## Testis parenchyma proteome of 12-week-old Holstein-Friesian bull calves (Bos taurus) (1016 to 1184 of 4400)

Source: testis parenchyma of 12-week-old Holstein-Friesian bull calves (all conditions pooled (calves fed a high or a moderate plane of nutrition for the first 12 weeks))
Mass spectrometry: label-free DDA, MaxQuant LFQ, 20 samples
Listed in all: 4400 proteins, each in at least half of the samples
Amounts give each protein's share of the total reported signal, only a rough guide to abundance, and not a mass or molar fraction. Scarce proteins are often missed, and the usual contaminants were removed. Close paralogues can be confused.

| rank | gene | accession | protein name | amount (%) | found in |
| --- | --- | --- | --- | --- | --- |
| 1016 | DNAJB1 | Q3MI00 | DnaJ homolog subfamily B member 1 | 0.014 | 20/20 |
| 1017 | PPP1R12C | F1N768 | Uncharacterized protein | 0.014 | 20/20 |
| 1018 | BTF3 | Q56JY8 | Transcription factor BTF3 | 0.014 | 20/20 |
| 1019 | G3BP2 | Q2KJ17 | GTPase activating protein (SH3 domain) binding protein 2 | 0.014 | 20/20 |
| 1020 | PRPS1 | Q2HJ58 | Ribose-phosphate pyrophosphokinase 1 | 0.014 | 20/20 |
| 1021 | ACBD3 | F1MRE5 | Uncharacterized protein | 0.014 | 20/20 |
| 1022 | F1MJK3 | F1MJK3 | Pregnancy zone protein | 0.013 | 20/20 |
| 1023 | ATP2B4 | D3K0R6 | Plasma membrane calcium-transporting ATPase 4 | 0.013 | 20/20 |
| 1024 | FMR1 | F1MXQ7 | Uncharacterized protein | 0.013 | 20/20 |
| 1025 | SNRNP200 | E1BH78 | Uncharacterized protein | 0.013 | 20/20 |
| 1026 | SERPINA3-3 | Q3ZEJ6 | Serpin A3-3 | 0.013 | 17/20 |
| 1027 | PFDN6 | Q17Q89 | Prefoldin subunit 6 | 0.013 | 20/20 |
| 1028 | ACSF2 | Q17QJ1 | Medium-chain acyl-CoA ligase ACSF2, mitochondrial | 0.013 | 20/20 |
| 1029 | CD2AP | F1MM14 | Uncharacterized protein | 0.013 | 20/20 |
| 1030 | HSPH1 | Q0IIM3 | Heat shock protein 105 kDa | 0.013 | 20/20 |
| 1031 | ATP6V1G1 | P79251 | V-type proton ATPase subunit G 1 | 0.013 | 19/20 |
| 1032 | NUDT9 | A7MBI8 | NUDT9 protein | 0.013 | 20/20 |
| 1033 | SNX2 | Q2TBW7 | Sorting nexin-2 | 0.013 | 20/20 |
| 1034 | AMH | P03972 | Muellerian-inhibiting factor | 0.013 | 20/20 |
| 1035 | ANXA11 | P27214 | Annexin A11 | 0.013 | 20/20 |
| 1036 | ERAP2 | A6QPT7 | Endoplasmic reticulum aminopeptidase 2 | 0.013 | 20/20 |
| 1037 | PCYOX1L | Q0P5H1 | Prenylcysteine oxidase 1-like | 0.013 | 20/20 |
| 1038 | IDI1 | Q1LZ95 | Isopentenyl-diphosphate Delta-isomerase 1 | 0.013 | 20/20 |
| 1039 | NDUFB8 | Q02372 | NADH dehydrogenase [ubiquinone] 1 beta subcomplex subunit 8, mitochondrial | 0.013 | 20/20 |
| 1040 | CXADR | Q8WMV3 | Coxsackievirus and adenovirus receptor homolog | 0.013 | 20/20 |
| 1041 | SNX3 | Q1RMH8 | Sorting nexin-3 | 0.013 | 20/20 |
| 1042 | SIL1 | Q32KV6 | Nucleotide exchange factor SIL1 | 0.013 | 20/20 |
| 1043 | SLC9A3R2 | G3N1L5 | Na(+)/H(+) exchange regulatory cofactor NHE-RF | 0.013 | 20/20 |
| 1044 | IK | A4FUY8 | IK protein | 0.013 | 20/20 |
| 1045 | ISOC1 | A6QLY4 | Isochorismatase domain-containing protein 1 | 0.013 | 20/20 |
| 1046 | AP2B1 | P63009 | AP-2 complex subunit beta | 0.013 | 20/20 |
| 1047 | ACSBG1 | Q2KHW5 | Long-chain-fatty-acid--CoA ligase ACSBG1 | 0.013 | 20/20 |
| 1048 | PITPNB | Q9TR36 | Phosphatidylinositol transfer protein beta isoform | 0.013 | 20/20 |
| 1049 | RPS8 | Q5E958 | Small ribosomal subunit protein eS8 | 0.013 | 20/20 |
| 1050 | ATG3 | Q0VCL3 | Ubiquitin-like-conjugating enzyme ATG3 | 0.013 | 20/20 |
| 1051 | CSTF2 | Q8HXM1 | Cleavage stimulation factor subunit 2 | 0.013 | 20/20 |
| 1052 | CRELD2 | Q2KIT5 | Protein disulfide isomerase CRELD2 | 0.013 | 20/20 |
| 1053 | YAP1 | F1MK73 | Uncharacterized protein | 0.013 | 20/20 |
| 1054 | ESD | Q08E20 | S-formylglutathione hydrolase | 0.013 | 20/20 |
| 1055 | RAB2B | E1BC58 | Uncharacterized protein | 0.013 | 20/20 |
| 1056 | LUC7L3 | Q3SX41 | Luc7-like protein 3 | 0.013 | 20/20 |
| 1057 | CYC1 | P00125 | Cytochrome c1, heme protein, mitochondrial | 0.013 | 20/20 |
| 1058 | TMEM43 | A6QQR5 | TMEM43 protein | 0.013 | 20/20 |
| 1059 | RAB10 | A6QLS9 | RAB10 protein | 0.013 | 20/20 |
| 1060 | RPL27A | Q56K03 | Large ribosomal subunit protein uL15 | 0.013 | 20/20 |
| 1061 | PPP1R9A | E1BC67 | Uncharacterized protein | 0.013 | 20/20 |
| 1062 | COPE | Q28104 | Coatomer subunit epsilon | 0.013 | 20/20 |
| 1063 | SF3B1 | F1MX61 | Uncharacterized protein | 0.013 | 20/20 |
| 1064 | EPS15 | A5D7I1 | EPS15 protein | 0.013 | 20/20 |
| 1065 | CYB5B | Q0P5F6 | CYB5B protein | 0.013 | 20/20 |
| 1066 | NAPG | P81127 | Gamma-soluble NSF attachment protein | 0.013 | 20/20 |
| 1067 | COX6B1 | P00429 | Cytochrome c oxidase subunit 6B1 | 0.013 | 20/20 |
| 1068 | ACAT2 | Q17QI3 | Acetyl-Coenzyme A acetyltransferase 2 | 0.013 | 20/20 |
| 1069 | CEP170 | E1BGI2 | Uncharacterized protein | 0.013 | 20/20 |
| 1070 | TAPBP | Q2NL04 | TAP binding protein (Tapasin) | 0.013 | 20/20 |
| 1071 | VPS35 | Q2HJG5 | Vacuolar protein sorting-associated protein 35 | 0.013 | 20/20 |
| 1072 | PGLS | Q2TBQ8 | 6-phosphogluconolactonase | 0.013 | 20/20 |
| 1073 | DCTN1 | F1MIC9 | Uncharacterized protein | 0.013 | 20/20 |
| 1074 | PCYOX1 | F1N2K1 | Prenylcysteine oxidase 1 | 0.013 | 20/20 |
| 1075 | Q29437 | Q29437 | Primary amine oxidase, liver isozyme | 0.012 | 20/20 |
| 1076 | THOP1 | Q1JPJ8 | Thimet oligopeptidase | 0.012 | 20/20 |
| 1077 | SPART | A0JNJ3 | Spartin | 0.012 | 20/20 |
| 1078 | CDH13 | Q3B7N0 | Cadherin-13 | 0.012 | 20/20 |
| 1079 | CHMP4A | A2VDY3 | Charged multivesicular body protein 4a | 0.012 | 20/20 |
| 1080 | CDV3 | E1BEM3 | Uncharacterized protein | 0.012 | 20/20 |
| 1081 | CD9 | P30932 | CD9 antigen | 0.012 | 16/20 |
| 1082 | FETUB | Q58D62 | Fetuin-B | 0.012 | 20/20 |
| 1083 | ASB9 | E1BKE5 | Ankyrin repeat/SOCS box-containing 9-like protein | 0.012 | 20/20 |
| 1084 | HRG | F1MKS5 | Histidine-rich glycoprotein | 0.012 | 20/20 |
| 1085 | ADSL | A3KN12 | Adenylosuccinate lyase | 0.012 | 20/20 |
| 1086 | CSNK2A1 | P68399 | Casein kinase II subunit alpha | 0.012 | 19/20 |
| 1087 | COX6A1 | P13182 | Cytochrome c oxidase subunit 6A1, mitochondrial | 0.012 | 20/20 |
| 1088 | ANXA7 | P20072 | Annexin A7 | 0.012 | 20/20 |
| 1089 | DNAJA2 | Q2HJ94 | DnaJ homolog subfamily A member 2 | 0.012 | 20/20 |
| 1090 | RPL18 | Q5E973 | Large ribosomal subunit protein eL18 | 0.012 | 20/20 |
| 1091 | AIP | Q3SZ99 | Peptidylprolyl isomerase | 0.012 | 20/20 |
| 1092 | ELAVL1 | Q3ZCE2 | ELAV-like protein | 0.012 | 20/20 |
| 1093 | GLB1 | Q58D55 | Beta-galactosidase | 0.012 | 20/20 |
| 1094 | SCARB2 | A6QQP4 | SCARB2 protein | 0.012 | 20/20 |
| 1095 | HGS | Q0V8S0 | Hepatocyte growth factor-regulated tyrosine kinase substrate | 0.012 | 20/20 |
| 1096 | SUB1 | A7YWC6 | SUB1 protein | 0.012 | 20/20 |
| 1097 | GSTA2 | O18879 | Glutathione S-transferase A2 | 0.012 | 20/20 |
| 1098 | CBX3 | F1N1S3 | Uncharacterized protein | 0.012 | 20/20 |
| 1099 | PNP | P55859 | Purine nucleoside phosphorylase | 0.012 | 20/20 |
| 1100 | FAHD2A/FAHD2B | F1MLX0 | Oxaloacetate tautomerase FAHD2A, mitochondrial | 0.012 | 20/20 |
| 1101 | KDELC2 | F1MZX7 | Protein O-glucosyltransferase 3 | 0.012 | 20/20 |
| 1102 | UBE2I | A6H744 | SUMO-conjugating enzyme UBC9 | 0.012 | 20/20 |
| 1103 | CSDC2 | Q08E16 | Cold shock domain containing C2, RNA binding | 0.012 | 20/20 |
| 1104 | HM13 | F1MYW7 | Uncharacterized protein | 0.012 | 20/20 |
| 1105 | RPL8 | Q3T0S6 | Large ribosomal subunit protein uL2 | 0.012 | 20/20 |
| 1106 | GET3 | A5PJI5 | ATPase GET3 | 0.012 | 20/20 |
| 1107 | ERMP1 | F1MI95 | Uncharacterized protein | 0.012 | 20/20 |
| 1108 | TIMM13 | F6RJY8 | Uncharacterized protein | 0.012 | 20/20 |
| 1109 | TTC1 | Q3ZBR5 | Tetratricopeptide repeat protein 1 | 0.012 | 20/20 |
| 1110 | KLC1 | A6H7H2 | KLC1 protein | 0.012 | 20/20 |
| 1111 | PDLIM5 | G3MY19 | Uncharacterized protein | 0.012 | 20/20 |
| 1112 | TIMP2 | P16368 | Metalloproteinase inhibitor 2 | 0.012 | 20/20 |
| 1113 | RAP1GDS1 | F6RPT3 | Rap1 GTPase-GDP dissociation stimulator 1 | 0.012 | 20/20 |
| 1114 | PLBD2 | Q2KIY5 | Putative phospholipase B-like 2 | 0.012 | 20/20 |
| 1115 | BPNT1 | Q3ZCK3 | 3'(2'),5'-bisphosphate nucleotidase 1 | 0.012 | 20/20 |
| 1116 | UBA6 | F1ME38 | Uncharacterized protein | 0.012 | 20/20 |
| 1117 | VBP1 | Q2TBX2 | Prefoldin subunit 3 | 0.012 | 20/20 |
| 1118 | PAM | P10731 | Peptidyl-glycine alpha-amidating monooxygenase | 0.012 | 20/20 |
| 1119 | PDCD4 | A4IFD1 | PDCD4 protein | 0.012 | 20/20 |
| 1120 | API5 | E1BEI0 | Uncharacterized protein | 0.012 | 20/20 |
| 1121 | TNS1 | Q9GLM4 | Tensin-1 | 0.012 | 20/20 |
| 1122 | UBXN7 | F1MUA8 | UBX domain-containing protein 7 | 0.012 | 20/20 |
| 1123 | HCFC1 | E1BGF3 | Uncharacterized protein | 0.012 | 20/20 |
| 1124 | NUP153 | E1BIX5 | Uncharacterized protein | 0.012 | 20/20 |
| 1125 | SF1 | A2VDM7 | Splicing factor 1 | 0.012 | 20/20 |
| 1126 | ACSM1 | Q9BEA2 | Acyl-coenzyme A synthetase ACSM1, mitochondrial | 0.012 | 20/20 |
| 1127 | GARS | A5D7A2 | GARS protein | 0.012 | 20/20 |
| 1128 | PNN | P79122 | Pinin | 0.012 | 20/20 |
| 1129 | MANBA | Q29444 | Beta-mannosidase | 0.012 | 20/20 |
| 1130 | NANS | Q1RMX7 | N-acetylneuraminic acid synthase | 0.012 | 20/20 |
| 1131 | BZW1 | F1MZK4 | Uncharacterized protein | 0.011 | 20/20 |
| 1132 | GPX7 | A6QLY2 | Glutathione peroxidase 7 | 0.011 | 20/20 |
| 1133 | TPP2 | A5PK39 | Tripeptidyl-peptidase 2 | 0.011 | 20/20 |
| 1134 | CNN1 | Q2HJ38 | Calponin-1 | 0.011 | 20/20 |
| 1135 | WDHD1 | E1B7F5 | Uncharacterized protein | 0.011 | 20/20 |
| 1136 | CTSA | Q3MI05 | Lysosomal protective protein | 0.011 | 20/20 |
| 1137 | HEXB | H7BWW2 | Beta-hexosaminidase | 0.011 | 20/20 |
| 1138 | DDRGK1 | Q1LZB0 | DDRGK domain-containing protein 1 | 0.011 | 20/20 |
| 1139 | HNRNPUL1 | A4FUC2 | HNRNPUL1 protein | 0.011 | 20/20 |
| 1140 | PCCA | F6QNC4 | Uncharacterized protein | 0.011 | 20/20 |
| 1141 | RPL9 | Q3SYR7 | Large ribosomal subunit protein uL6 | 0.011 | 20/20 |
| 1142 | SPAG9 | F1MZ69 | Uncharacterized protein | 0.011 | 20/20 |
| 1143 | SRRM2 | F1MI03 | Uncharacterized protein | 0.011 | 20/20 |
| 1144 | THYN1 | Q0VC96 | Thymocyte nuclear protein 1 | 0.011 | 20/20 |
| 1145 | ADAR | F1MUM9 | Uncharacterized protein | 0.011 | 20/20 |
| 1146 | PSMD4 | Q58DA0 | 26S proteasome non-ATPase regulatory subunit 4 | 0.011 | 20/20 |
| 1147 | CLIP1 | E3W9A2 | Uncharacterized protein | 0.011 | 20/20 |
| 1148 | REPS1 | F6Q4T4 | Uncharacterized protein | 0.011 | 20/20 |
| 1149 | USP7 | F1N556 | Uncharacterized protein | 0.011 | 20/20 |
| 1150 | OLA1 | Q2HJ33 | Obg-like ATPase 1 | 0.011 | 20/20 |
| 1151 | ZNF326 | F1MJM0 | DBIRD complex subunit ZNF326 | 0.011 | 20/20 |
| 1152 | IVD | Q3SZI8 | Isovaleryl-CoA dehydrogenase, mitochondrial | 0.011 | 20/20 |
| 1153 | IGJ | Q3SYR8 | Immunoglobulin J chain | 0.011 | 20/20 |
| 1154 | ISCU | Q17QE6 | Iron-sulfur cluster scaffold homolog (E. coli) | 0.011 | 20/20 |
| 1155 | ARPC4 | Q148J6 | Actin-related protein 2/3 complex subunit 4 | 0.011 | 20/20 |
| 1156 | NCSTN | F1MT12 | Uncharacterized protein | 0.011 | 20/20 |
| 1157 | TNPO1 | Q3SYU7 | Transportin-1 | 0.011 | 20/20 |
| 1158 | GOT1 | P33097 | Aspartate aminotransferase, cytoplasmic | 0.011 | 20/20 |
| 1159 | DDX6 | E1BDM8 | Uncharacterized protein | 0.011 | 20/20 |
| 1160 | CKAP5 | E1B7K5 | Uncharacterized protein | 0.011 | 20/20 |
| 1161 | ARFIP1 | F1MAV2 | Uncharacterized protein | 0.011 | 20/20 |
| 1162 | ADIPOQ | Q3Y5Z3 | Adiponectin | 0.011 | 20/20 |
| 1163 | ALPL | P09487 | Alkaline phosphatase, tissue-nonspecific isozyme | 0.011 | 20/20 |
| 1164 | PC | Q29RK2 | Pyruvate carboxylase, mitochondrial | 0.011 | 20/20 |
| 1165 | PTPRC | F1MJS9 | Uncharacterized protein | 0.011 | 20/20 |
| 1166 | PDS5B | F1N7G8 | Uncharacterized protein | 0.011 | 20/20 |
| 1167 | LAMB2 | E1BDK6 | Uncharacterized protein | 0.011 | 20/20 |
| 1168 | GSTA4 | Q5E9G0 | Glutathione S-transferase A4 | 0.011 | 20/20 |
| 1169 | ABCC1 | Q8HXQ5 | Multidrug resistance-associated protein 1 | 0.011 | 20/20 |
| 1170 | COQ7 | Q2TBW2 | NADPH-dependent 3-demethoxyubiquinone 3-hydroxylase, mitochondrial | 0.011 | 14/20 |
| 1171 | SUCLA2 | Q148D5 | Succinate--CoA ligase [ADP-forming] subunit beta, mitochondrial | 0.011 | 20/20 |
| 1172 | PLOD2 | A7MB83 | PLOD2 protein | 0.011 | 20/20 |
| 1173 | UBXN4 | Q3ZBU9 | UBX domain-containing protein 4 | 0.011 | 20/20 |
| 1174 | SEPHS1 | Q0VC82 | Selenide, water dikinase 1 | 0.011 | 20/20 |
| 1175 | RPL26 | P61257 | Large ribosomal subunit protein uL24 | 0.011 | 20/20 |
| 1176 | SEL1L | F1MGJ5 | Uncharacterized protein | 0.011 | 20/20 |
| 1177 | RAC1 | P62998 | Ras-related C3 botulinum toxin substrate 1 | 0.011 | 20/20 |
| 1178 | TIMM8A | Q3ZBS8 | Mitochondrial import inner membrane translocase subunit Tim8 A | 0.011 | 20/20 |
| 1179 | EIF2S2 | Q5E9D0 | Eukaryotic translation initiation factor 2 subunit 2 | 0.011 | 20/20 |
| 1180 | CMPK1 | Q2KIW9 | UMP-CMP kinase | 0.011 | 20/20 |
| 1181 | H1-3 | A7MAZ5 | Histone H1.3 | 0.011 | 19/20 |
| 1182 | SNX6 | F1MHJ5 | Uncharacterized protein | 0.011 | 20/20 |
| 1183 | NMRAL1 | Q0VCN1 | NmrA-like family domain-containing protein 1 | 0.011 | 20/20 |
| 1184 | MPST | Q3MHG3 | Sulfurtransferase | 0.011 | 20/20 |